Proteome of the human retinal inner limiting membrane peeled during idiopathic macular hole surgery (rows 1–335 of 671)

The inner limiting membrane is the basement membrane that separates the retina from the vitreous and is laid down by the endfeet of Müller glial cells. In macular hole surgery it is peeled from the retinal surface to relieve traction and help the hole close. The peeled membranes were lysed whole, digested with trypsin and measured by label-free mass spectrometry.

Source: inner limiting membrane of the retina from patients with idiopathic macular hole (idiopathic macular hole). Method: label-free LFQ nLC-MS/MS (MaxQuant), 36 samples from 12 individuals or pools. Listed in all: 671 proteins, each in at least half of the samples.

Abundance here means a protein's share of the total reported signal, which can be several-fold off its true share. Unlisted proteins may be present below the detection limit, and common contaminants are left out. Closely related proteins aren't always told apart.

| rank | symbol | name | amount (%) |
| --- | --- | --- | --- |
| 1 | LAMB2 | Laminin subunit beta-2 | 9.8 |
| 2 | LAMC1 | Laminin subunit gamma-1 | 6.2 |
| 3 | ALB | Albumin | 5.3 |
| 4 | HSPG2 | Basement membrane-specific heparan sulfate proteoglycan core protein | 5.3 |
| 5 | LAMA5 | Laminin subunit alpha-5 | 5.1 |
| 6 | NID1 | Nidogen-1 | 4.8 |
| 7 | COL4A4 | Collagen alpha-4(IV) chain | 4.6 |
| 8 | COL4A3 | Collagen alpha-3(IV) chain | 4.2 |
| 9 | VIM | Vimentin | 3.5 |
| 10 | COL18A1 | Collagen alpha-1(XVIII) chain | 2.9 |
| 11 | CLU | Clusterin | 2.8 |
| 12 | AGRN | Agrin | 2.3 |
| 13 | ACTG1 | Actin, cytoplasmic 2 | 2.3 |
| 14 | GFAP | Glial fibrillary acidic protein | 1.4 |
| 15 | LAMA2 | Laminin subunit alpha-2 | 1.4 |
| 16 | FLT1 | Vascular endothelial growth factor receptor 1 | 1 |
| 17 | GAPDH | Glyceraldehyde-3-phosphate dehydrogenase | 0.99 |
| 18 | SPON1 | Spondin-1 | 0.82 |
| 19 | COL4A5 | Collagen alpha-5(IV) chain | 0.8 |
| 20 | APOE | Apolipoprotein E | 0.79 |
| 21 | DMD | Dystrophin | 0.73 |
| 22 | ENO1 | Alpha-enolase | 0.69 |
| 23 | PTGDS | Prostaglandin-H2 D-isomerase | 0.69 |
| 24 | SBSPON | Somatomedin-B and thrombospondin type-1 domain-containing protein | 0.68 |
| 25 | HBB | Hemoglobin subunit beta | 0.65 |
| 26 | IGHG1 | Immunoglobulin heavy constant gamma 1 | 0.63 |
| 27 | S100A9 | Protein S100-A9 | 0.59 |
| 28 | TUBA1A/TUBA3E | Tubulin alpha-1A chain | 0.59 |
| 29 | NID2 | Nidogen-2 | 0.58 |
| 30 | IGKC | Immunoglobulin kappa constant | 0.53 |
| 31 | ANXA2/ANXA2P2 | Annexin A2 | 0.53 |
| 32 | PKM | Pyruvate kinase PKM | 0.48 |
| 33 | AZGP1 | Zinc-alpha-2-glycoprotein | 0.47 |
| 34 | CRYAA | Alpha-crystallin A chain | 0.47 |
| 35 | SLC2A1 | Solute carrier family 2, facilitated glucose transporter member 1 | 0.44 |
| 36 | S100A8 | Protein S100-A8 | 0.41 |
| 37 | ANXA1 | Annexin A1 | 0.37 |
| 38 | SOD3 | Extracellular superoxide dismutase [Cu-Zn] | 0.36 |
| 39 | SPARCL1 | SPARC-like protein 1 | 0.32 |
| 40 | ECEL1 | Endothelin-converting enzyme-like 1 | 0.31 |
| 41 | YWHAE | 14-3-3 protein epsilon | 0.31 |
| 42 | EEF1A1/EEF1A1P5 | Elongation factor 1-alpha 1 | 0.3 |
| 43 | RLBP1 | Retinaldehyde-binding protein 1 | 0.3 |
| 44 | SNTB2 | Beta-2-syntrophin | 0.27 |
| 45 | ANXA5 | Annexin A5 | 0.26 |
| 46 | SLC1A3 | Excitatory amino acid transporter 1 | 0.26 |
| 47 | TXN | Thioredoxin | 0.26 |
| 48 | PRDX1 | Peroxiredoxin-1 | 0.25 |
| 49 | FABP5 | Fatty acid-binding protein 5 | 0.25 |
| 50 | TF | Serotransferrin | 0.23 |
| 51 | ACTC1/ACTA1 | Actin, alpha cardiac muscle 1 | 0.23 |
| 52 | DPYSL2 | Dihydropyrimidinase-related protein 2 | 0.22 |
| 53 | ATP8B4 | Probable phospholipid-transporting ATPase IM | 0.22 |
| 54 | TUBB4B | Tubulin beta-4B chain | 0.21 |
| 55 | CRYAB | Alpha-crystallin B chain | 0.21 |
| 56 | VTN | Vitronectin | 0.21 |
| 57 | AMBP | Protein AMBP | 0.21 |
| 58 | ITIH5 | Inter-alpha-trypsin inhibitor heavy chain H5 | 0.19 |
| 59 | YWHAZ | 14-3-3 protein zeta/delta | 0.19 |
| 60 | CKB | Creatine kinase B-type | 0.18 |
| 61 | BLMH | Bleomycin hydrolase | 0.18 |
| 62 | CAT | Catalase | 0.18 |
| 63 | HSPB1 | Heat shock protein beta-1 | 0.18 |
| 64 | CTSD | Cathepsin D | 0.17 |
| 65 | TPI1 | Triosephosphate isomerase | 0.17 |
| 66 | SERPINA1 | Alpha-1-antitrypsin | 0.17 |
| 67 | CRABP1 | Cellular retinoic acid-binding protein 1 | 0.17 |
| 68 | STK24 | Serine/threonine-protein kinase 24 | 0.17 |
| 69 | TTR | Transthyretin | 0.17 |
| 70 | FTH1 | Ferritin heavy chain | 0.16 |
| 71 | GSTP1 | Glutathione S-transferase P | 0.16 |
| 72 | LGALS7 | Galectin-7 | 0.16 |
| 73 | RPS27A/UBA52/UBB/… | Ubiquitin-ribosomal protein eS31 fusion protein | 0.15 |
| 74 | IGHG2 | Immunoglobulin heavy constant gamma 2 | 0.15 |
| 75 | PRDX2 | Peroxiredoxin-2 | 0.15 |
| 76 | APOA1 | Apolipoprotein A-I | 0.14 |
| 77 | CA2 | Carbonic anhydrase 2 | 0.14 |
| 78 | HBA1 | Hemoglobin subunit alpha | 0.14 |
| 79 | IGHA1 | Immunoglobulin heavy constant alpha 1 | 0.14 |
| 80 | HSPA8 | Heat shock cognate 71 kDa protein | 0.14 |
| 81 | BSG | Basigin | 0.13 |
| 82 | S100A11 | Protein S100-A11 | 0.13 |
| 83 | PEBP1 | Phosphatidylethanolamine-binding protein 1 | 0.13 |
| 84 | IGLC6/IGLC7 | Immunoglobulin lambda constant 6 | 0.13 |
| 85 | BCAM | Basal cell adhesion molecule | 0.13 |
| 86 | COL4A2 | Collagen alpha-2(IV) chain | 0.12 |
| 87 | MAP1B | Microtubule-associated protein 1B | 0.12 |
| 88 | H4C1 | Histone H4 | 0.11 |
| 89 | SERPINC1 | Antithrombin-III | 0.11 |
| 90 | AQP4 | Aquaporin-4 | 0.11 |
| 91 | CMYA5 | Cardiomyopathy-associated protein 5 | 0.11 |
| 92 | FRZB | Secreted frizzled-related protein 3 | 0.11 |
| 93 | PPIA | Peptidyl-prolyl cis-trans isomerase A | 0.11 |
| 94 | LGALS3BP | Galectin-3-binding protein | 0.11 |
| 95 | PAPLN | Papilin | 0.11 |
| 96 | ALDOA | Fructose-bisphosphate aldolase A | 0.11 |
| 97 | ATP5F1B | ATP synthase F(1) complex subunit beta, mitochondrial | 0.098 |
| 98 | HSPA5 | Endoplasmic reticulum chaperone BiP | 0.097 |
| 99 | CFL1 | Cofilin-1 | 0.096 |
| 100 | LGALS1 | Galectin-1 | 0.095 |
| 101 | PFN1 | Profilin-1 | 0.093 |
| 102 | ACTN4 | Alpha-actinin-4 | 0.093 |
| 103 | H2AC14/H2AC12/H2AJ/… | Histone H2A type 1-J | 0.087 |
| 104 | S100A14 | Protein S100-A14 | 0.087 |
| 105 | CLTC | Clathrin heavy chain 1 | 0.086 |
| 106 | LDHA | L-lactate dehydrogenase A chain | 0.085 |
| 107 | SMR3B | Submaxillary gland androgen-regulated protein 3B | 0.085 |
| 108 | KRT19 | Keratin, type I cytoskeletal 19 | 0.083 |
| 109 | GSN | Gelsolin | 0.081 |
| 110 | PRDX6 | Peroxiredoxin-6 | 0.081 |
| 111 | GSDMA | Gasdermin-A | 0.08 |
| 112 | GLUL | Glutamine synthetase | 0.08 |
| 113 | VEGFA | Vascular endothelial growth factor A, long form | 0.079 |
| 114 | SFN | 14-3-3 protein sigma | 0.079 |
| 115 | CALM1 | Calmodulin | 0.078 |
| 116 | PGAM1 | Phosphoglycerate mutase 1 | 0.078 |
| 117 | CST4 | Cystatin-S | 0.077 |
| 118 | HSPA1B/HSPA1A | Heat shock 70 kDa protein 1B | 0.077 |
| 119 | GNAI2 | Guanine nucleotide-binding protein G(i) subunit alpha-2 | 0.076 |
| 120 | PARK7 | Parkinson disease protein 7 | 0.076 |
| 121 | DTNA | Dystrobrevin alpha | 0.076 |
| 122 | NDP | Norrin | 0.074 |
| 123 | GNB2 | Guanine nucleotide-binding protein G(I)/G(S)/G(T) subunit beta-2 | 0.073 |
| 124 | C3 | Complement C3 | 0.073 |
| 125 | PGK1 | Phosphoglycerate kinase 1 | 0.072 |
| 126 | TUBB2B | Tubulin beta-2B chain | 0.072 |
| 127 | HTRA1 | Serine protease HTRA1 | 0.071 |
| 128 | CD9 | CD9 antigen | 0.07 |
| 129 | ITGB1 | Integrin beta-1 | 0.069 |
| 130 | H2BC13/H2BC14/H2BC15/… | Histone H2B type 1-L | 0.069 |
| 131 | LRIT1 | Leucine-rich repeat, immunoglobulin-like domain and transmembrane domain-containing protein 1 | 0.068 |
| 132 | CUL3 | Cullin-3 | 0.068 |
| 133 | RBP3 | Retinol-binding protein 3 | 0.067 |
| 134 | PRSS35 | Inactive serine protease 35 | 0.067 |
| 135 | CTSB | Cathepsin B | 0.067 |
| 136 | ATP1A2 | Sodium/potassium-transporting ATPase subunit alpha-2 | 0.066 |
| 137 | TTYH1 | Protein tweety homolog 1 | 0.066 |
| 138 | MFGE8 | Lactadherin | 0.065 |
| 139 | HAL | Histidine ammonia-lyase | 0.064 |
| 140 | CHADL | Chondroadherin-like protein | 0.064 |
| 141 | SPTAN1 | Spectrin alpha chain, non-erythrocytic 1 | 0.062 |
| 142 | GPM6A | Neuronal membrane glycoprotein M6-a | 0.062 |
| 143 | AMY2B/AMY2A | Alpha-amylase 2B | 0.061 |
| 144 | GPM6B | Neuronal membrane glycoprotein M6-b | 0.06 |
| 145 | DAG1 | Dystroglycan 1 | 0.06 |
| 146 | CD81 | CD81 antigen | 0.059 |
| 147 | HSP90AB1 | Heat shock protein HSP 90-beta | 0.059 |
| 148 | FLNA | Filamin-A | 0.059 |
| 149 | ATP2B4 | Plasma membrane calcium-transporting ATPase 4 | 0.058 |
| 150 | ASAH1 | Acid ceramidase | 0.057 |
| 151 | CPA6 | Carboxypeptidase A6 | 0.056 |
| 152 | NCAM1 | Neural cell adhesion molecule 1 | 0.056 |
| 153 | CRYM | Ketimine reductase mu-crystallin | 0.056 |
| 154 | P4HB | Protein disulfide-isomerase | 0.056 |
| 155 | HPX | Hemopexin | 0.055 |
| 156 | CANX | Calnexin | 0.053 |
| 157 | CP | Ceruloplasmin | 0.053 |
| 158 | NCCRP1 | F-box only protein 50 | 0.052 |
| 159 | BASP1 | Brain acid soluble protein 1 | 0.052 |
| 160 | RAB1B/RAB1C | Ras-related protein Rab-1B | 0.049 |
| 161 | LAMA1 | Laminin subunit alpha-1 | 0.048 |
| 162 | ZG16B | Pancreatic adenocarcinoma up-regulated factor | 0.046 |
| 163 | PLEC | Plectin | 0.046 |
| 164 | MYL6 | Myosin light polypeptide 6 | 0.046 |
| 165 | GGCT | Gamma-glutamylcyclotransferase | 0.046 |
| 166 | SYNM | Synemin | 0.045 |
| 167 | AHNAK | Neuroblast differentiation-associated protein AHNAK | 0.044 |
| 168 | PKP1 | Plakophilin-1 | 0.044 |
| 169 | GMFB | Glia maturation factor beta | 0.043 |
| 170 | GPX3 | Glutathione peroxidase 3 | 0.043 |
| 171 | GDI2 | Rab GDP dissociation inhibitor beta | 0.043 |
| 172 | ALDOC | Fructose-bisphosphate aldolase C | 0.042 |
| 173 | ANXA6 | Annexin A6 | 0.042 |
| 174 | MYH9 | Myosin-9 | 0.042 |
| 175 | GNB1 | Guanine nucleotide-binding protein G(I)/G(S)/G(T) subunit beta-1 | 0.041 |
| 176 | LYZ | Lysozyme C | 0.041 |
| 177 | CAPN1 | Calpain-1 catalytic subunit | 0.04 |
| 178 | C1QTNF5 | Complement C1q tumor necrosis factor-related protein 5 | 0.039 |
| 179 | TINAGL1 | Tubulointerstitial nephritis antigen-like | 0.039 |
| 180 | NIPSNAP3A | Protein NipSnap homolog 3A | 0.038 |
| 181 | LGALS3 | Galectin-3 | 0.038 |
| 182 | RPS21 | Small ribosomal subunit protein eS21 | 0.038 |
| 183 | TUBA1B | Tubulin alpha-1B chain | 0.037 |
| 184 | ATP1A1 | Sodium/potassium-transporting ATPase subunit alpha-1 | 0.037 |
| 185 | EEF2 | Elongation factor 2 | 0.037 |
| 186 | HSP90B1 | Endoplasmin | 0.036 |
| 187 | POF1B | Protein POF1B | 0.036 |
| 188 | RTN4 | Reticulon-4 | 0.036 |
| 189 | MSN | Moesin | 0.035 |
| 190 | USP14 | Ubiquitin carboxyl-terminal hydrolase 14 | 0.035 |
| 191 | LMNA | Prelamin-A/C | 0.035 |
| 192 | APCS | Serum amyloid P-component | 0.035 |
| 193 | C17orf58 | UPF0450 protein C17orf58 | 0.034 |
| 194 | SERPINB5 | Serpin B5 | 0.034 |
| 195 | GGH | Gamma-glutamyl hydrolase | 0.034 |
| 196 | AHCY | Adenosylhomocysteinase | 0.033 |
| 197 | LOXL4 | Lysyl oxidase homolog 4 | 0.033 |
| 198 | PSAP | Prosaposin | 0.033 |
| 199 | YWHAG | 14-3-3 protein gamma | 0.033 |
| 200 | VCL | Vinculin | 0.032 |
| 201 | PERP | p53 apoptosis effector related to PMP-22 | 0.032 |
| 202 | FABP7 | Fatty acid-binding protein, brain | 0.032 |
| 203 | CST1 | Cystatin-SN | 0.031 |
| 204 | FTL | Ferritin light chain | 0.031 |
| 205 | THSD7A | Thrombospondin type-1 domain-containing protein 7A | 0.031 |
| 206 | LTF | Lactotransferrin | 0.031 |
| 207 | SEPTIN2 | Septin-2 | 0.03 |
| 208 | TGFBI | Transforming growth factor-beta-induced protein ig-h3 | 0.03 |
| 209 | CDC42 | Cell division control protein 42 homolog | 0.03 |
| 210 | PIGR | Polymeric immunoglobulin receptor | 0.03 |
| 211 | CD59 | CD59 glycoprotein | 0.029 |
| 212 | UTRN | Utrophin | 0.029 |
| 213 | PNP | Purine nucleoside phosphorylase | 0.028 |
| 214 | MIF | Macrophage migration inhibitory factor | 0.028 |
| 215 | PYGL | Glycogen phosphorylase, liver form | 0.027 |
| 216 | CALR | Calreticulin | 0.027 |
| 217 | TPM1 | Tropomyosin alpha-1 chain | 0.027 |
| 218 | CROCC | Rootletin | 0.027 |
| 219 | EPPK1 | Epiplakin | 0.027 |
| 220 | RPLP2 | Large ribosomal subunit protein P2 | 0.027 |
| 221 | PODN | Podocan | 0.027 |
| 222 | RAB7A | Ras-related protein Rab-7a | 0.027 |
| 223 | VWA1 | von Willebrand factor A domain-containing protein 1 | 0.027 |
| 224 | EMILIN1 | EMILIN-1 | 0.026 |
| 225 | RAP1B/RAP1BL | Ras-related protein Rap-1b | 0.026 |
| 226 | SERPINF1 | Pigment epithelium-derived factor | 0.026 |
| 227 | PSMA5 | Proteasome subunit alpha type-5 | 0.026 |
| 228 | APOD | Apolipoprotein D | 0.025 |
| 229 | PREP | Prolyl endopeptidase | 0.025 |
| 230 | MYL12A/MYL12B | Myosin regulatory light chain 12A | 0.025 |
| 231 | S100A1 | Protein S100-A1 | 0.025 |
| 232 | HP | Haptoglobin | 0.025 |
| 233 | ITGA3 | Integrin alpha-3 | 0.025 |
| 234 | PDIA3 | Protein disulfide-isomerase A3 | 0.024 |
| 235 | NME2/NME2P1 | Nucleoside diphosphate kinase B | 0.024 |
| 236 | SPTBN1 | Spectrin beta chain, non-erythrocytic 1 | 0.024 |
| 237 | COL4A1 | Collagen alpha-1(IV) chain | 0.024 |
| 238 | IGKV3-20 | Immunoglobulin kappa variable 3-20 | 0.024 |
| 239 | SLC1A4 | Neutral amino acid transporter A | 0.023 |
| 240 | APOA2 | Apolipoprotein A-II | 0.023 |
| 241 | RAB6A/RAB6B | Ras-related protein Rab-6A | 0.023 |
| 242 | RRAS | Ras-related protein R-Ras | 0.023 |
| 243 | HSP90AA1 | Heat shock protein HSP 90-alpha | 0.023 |
| 244 | PSMA7/PSMA8 | Proteasome subunit alpha type-7 | 0.023 |
| 245 | ATP5F1A | ATP synthase F(1) complex subunit alpha, mitochondrial | 0.023 |
| 246 | CSTB | Cystatin-B | 0.022 |
| 247 | RPSA | Small ribosomal subunit protein uS2 | 0.022 |
| 248 | TAGLN2 | Transgelin-2 | 0.022 |
| 249 | SERPINA3 | Alpha-1-antichymotrypsin | 0.022 |
| 250 | GBP1/GBP3 | Guanylate-binding protein 1 | 0.022 |
| 251 | DYNC1H1 | Cytoplasmic dynein 1 heavy chain 1 | 0.021 |
| 252 | CPA4 | Carboxypeptidase A4 | 0.021 |
| 253 | TUBB8/TUBB8B | Tubulin beta-8 chain | 0.021 |
| 254 | SLURP1 | Secreted Ly-6/uPAR-related protein 1 | 0.021 |
| 255 | S100A10 | Protein S100-A10 | 0.02 |
| 256 | SDCBP | Syntenin-1 | 0.02 |
| 257 | SOD1 | Superoxide dismutase [Cu-Zn] | 0.02 |
| 258 | PRDX5 | Peroxiredoxin-5, mitochondrial | 0.02 |
| 259 | SNTB1 | Beta-1-syntrophin | 0.019 |
| 260 | TUBB | Tubulin beta chain | 0.019 |
| 261 | RPLP1 | Large ribosomal subunit protein P1 | 0.019 |
| 262 | SULF1 | Extracellular sulfatase Sulf-1 | 0.019 |
| 263 | A2ML1 | Alpha-2-macroglobulin-like protein 1 | 0.019 |
| 264 | SEPTIN8 | Septin-8 | 0.019 |
| 265 | VDAC1 | Non-selective voltage-gated ion channel VDAC1 | 0.019 |
| 266 | TKT | Transketolase | 0.019 |
| 267 | GPR37 | Prosaposin receptor GPR37 | 0.019 |
| 268 | RAC1 | Ras-related C3 botulinum toxin substrate 1 | 0.018 |
| 269 | SERPINA12 | Serpin A12 | 0.018 |
| 270 | RHOC | Rho-related GTP-binding protein RhoC | 0.018 |
| 271 | SEPTIN7 | Septin-7 | 0.018 |
| 272 | DYNLL1 | Dynein light chain 1, cytoplasmic | 0.018 |
| 273 | HGF | Hepatocyte growth factor | 0.017 |
| 274 | PTPRD | Receptor-type tyrosine-protein phosphatase delta | 0.017 |
| 275 | CNDP2 | Cytosolic non-specific dipeptidase | 0.017 |
| 276 | SRI | Sorcin | 0.017 |
| 277 | RAB5A | Ras-related protein Rab-5A | 0.017 |
| 278 | ECM1 | Extracellular matrix protein 1 | 0.017 |
| 279 | EPDR1 | Mammalian ependymin-related protein 1 | 0.016 |
| 280 | VCP | Transitional endoplasmic reticulum ATPase | 0.016 |
| 281 | LAMA4 | Laminin subunit alpha-4 | 0.016 |
| 282 | PRSS56 | Serine protease 56 | 0.016 |
| 283 | ARF4 | ADP-ribosylation factor 4 | 0.016 |
| 284 | CLIC1 | Chloride intracellular channel protein 1 | 0.016 |
| 285 | HLA-DRA | HLA class II histocompatibility antigen, DR alpha chain | 0.016 |
| 286 | THY1 | Thy-1 membrane glycoprotein | 0.016 |
| 287 | CD44 | CD44 antigen | 0.016 |
| 288 | EPB41L2 | Band 4.1-like protein 2 | 0.016 |
| 289 | LAMP1 | Lysosome-associated membrane glycoprotein 1 | 0.016 |
| 290 | DPYSL3 | Dihydropyrimidinase-related protein 3 | 0.016 |
| 291 | TLN1 | Talin-1 | 0.016 |
| 292 | ARHGDIA | Rho GDP-dissociation inhibitor 1 | 0.015 |
| 293 | GNG7 | Guanine nucleotide-binding protein G(I)/G(S)/G(O) subunit gamma-7 | 0.015 |
| 294 | FLNB | Filamin-B | 0.015 |
| 295 | PSMB1 | Proteasome subunit beta type-1 | 0.015 |
| 296 | DNAH9 | Dynein axonemal heavy chain 9 | 0.015 |
| 297 | ITGAV | Integrin alpha-V | 0.015 |
| 298 | SERPINB7 | Serpin B7 | 0.014 |
| 299 | NDRG2 | Protein NDRG2 | 0.014 |
| 300 | RAB11B/RAB11A | Ras-related protein Rab-11B | 0.014 |
| 301 | ALOXE3 | Hydroperoxide isomerase ALOXE3 | 0.014 |
| 302 | ST13/ST13P4/ST13P5 | Hsc70-interacting protein | 0.014 |
| 303 | EPS8 | Epidermal growth factor receptor kinase substrate 8 | 0.014 |
| 304 | ITM2B | Integral membrane protein 2B | 0.014 |
| 305 | PSMA6 | Proteasome subunit alpha type-6 | 0.014 |
| 306 | TLN2 | Talin-2 | 0.013 |
| 307 | CAPZA1 | F-actin-capping protein subunit alpha-1 | 0.013 |
| 308 | GSTM3 | Glutathione S-transferase Mu 3 | 0.013 |
| 309 | PPL | Periplakin | 0.013 |
| 310 | SERPINB8 | Serpin B8 | 0.013 |
| 311 | S100A16 | Protein S100-A16 | 0.013 |
| 312 | CAPG | Macrophage-capping protein | 0.013 |
| 313 | PEA15 | Astrocytic phosphoprotein PEA-15 | 0.013 |
| 314 | RPS12 | Small ribosomal subunit protein eS12 | 0.013 |
| 315 | ALDH9A1 | 4-trimethylaminobutyraldehyde dehydrogenase | 0.013 |
| 316 | H1-2 | Histone H1.2 | 0.013 |
| 317 | ARF1/ARF3 | ADP-ribosylation factor 1 | 0.013 |
| 318 | HNRNPA2B1 | Heterogeneous nuclear ribonucleoproteins A2/B1 | 0.013 |
| 319 | KRT7 | Keratin, type II cytoskeletal 7 | 0.013 |
| 320 | HNRNPK | Heterogeneous nuclear ribonucleoprotein K | 0.013 |
| 321 | LDHB | L-lactate dehydrogenase B chain | 0.012 |
| 322 | YWHAQ | 14-3-3 protein theta | 0.012 |
| 323 | CAPZA2 | F-actin-capping protein subunit alpha-2 | 0.012 |
| 324 | S100A4 | Protein S100-A4 | 0.012 |
| 325 | DBI | Acyl-CoA-binding protein | 0.012 |
| 326 | LOXL3 | Lysyl oxidase homolog 3 | 0.012 |
| 327 | AP1B1 | AP-1 complex subunit beta-1 | 0.012 |
| 328 | CCT3 | T-complex protein 1 subunit gamma | 0.011 |
| 329 | PPA1 | Inorganic pyrophosphatase | 0.011 |
| 330 | YWHAB | 14-3-3 protein beta/alpha | 0.011 |
| 331 | RAB14 | Ras-related protein Rab-14 | 0.011 |
| 332 | CBR1 | Carbonyl reductase [NADPH] 1 | 0.011 |
| 333 | LAMB1 | Laminin subunit beta-1 | 0.011 |
| 334 | DTNB | Dystrobrevin beta | 0.01 |
| 335 | NIBAN2 | Protein Niban 2 | 0.01 |

The most abundant proteins are basement membrane components: laminin β2, γ1 and α5, perlecan (HSPG2), nidogen-1, collagen IV α3/α4 chains, collagen XVIII and agrin. Müller glia markers such as GFAP, vimentin, retinaldehyde-binding protein 1 (RLBP1) and the glutamate transporter SLC1A3 suggest that fragments of glial endfeet stay attached to the membrane. Albumin, hemoglobin and immunoglobulins reflect blood or vitreous fluid carried over during surgery. The 36 replicates are duplicate or triplicate measurements of membranes from 12 patients, not 36 independent samples.